== NP_990274.1 (peroxisomal multifunctional enzyme type 2), Gallus gallus ==

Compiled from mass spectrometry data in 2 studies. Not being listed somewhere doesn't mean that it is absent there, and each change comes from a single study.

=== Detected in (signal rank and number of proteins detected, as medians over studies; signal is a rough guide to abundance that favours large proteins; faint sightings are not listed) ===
- DF-1 cells — #900 of 2800 (1 study)
- upper beak epithelium — #690 of 1500 (1 study)
- DF-1 cells (Gallus gallus with Infectious bursal disease virus) — #1000 of 2900 (1 study)

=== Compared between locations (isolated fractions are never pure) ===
- egg tooth vs upper beak epithelium — Gallus gallus — 7.1× lower (n=3)